# Eukaryotic translation initiation factor 5A (TIF5A) in Zea mays

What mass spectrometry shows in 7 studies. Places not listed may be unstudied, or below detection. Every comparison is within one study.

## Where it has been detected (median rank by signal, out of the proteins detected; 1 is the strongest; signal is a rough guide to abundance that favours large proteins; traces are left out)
- root | #110 of 990 (3 studies, 6 to 180)
- leaf | #220 of 1400 (2 studies, 150 to 300)
- embryo | #1100 of 1700 (1 study)

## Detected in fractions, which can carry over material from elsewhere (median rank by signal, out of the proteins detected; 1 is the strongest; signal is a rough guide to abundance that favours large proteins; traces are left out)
- root, soluble fraction | #32 of 1100 (1 study)
- leaf, depleted of abundant proteins | #270 of 2100 (1 study)

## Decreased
- RuBisCO-depleted leaf extracts of maize inbred B73; drought (10 days) vs well-watered, in inbred B73: 2x (n=3)